**Plasmodium falciparum RNA-binding protein, putative (PF3D7_0728900)**

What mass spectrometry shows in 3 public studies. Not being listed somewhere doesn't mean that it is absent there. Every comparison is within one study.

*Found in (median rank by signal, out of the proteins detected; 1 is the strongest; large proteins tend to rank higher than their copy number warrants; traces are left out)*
gametocytes — no. 2500 of 4700 (1 study)
cultured cells — no. 2500 of 3800 (2 studies, 2400 to 2600)
asexual blood stage (Plasmodium falciparum with Homo sapiens) — no. 3200 of 5900 (1 study)

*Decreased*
GD1 knockout vs wild type, day 5 — Plasmodium falciparum gametocytes in cultured human red blood cells — 1.6× (n=5)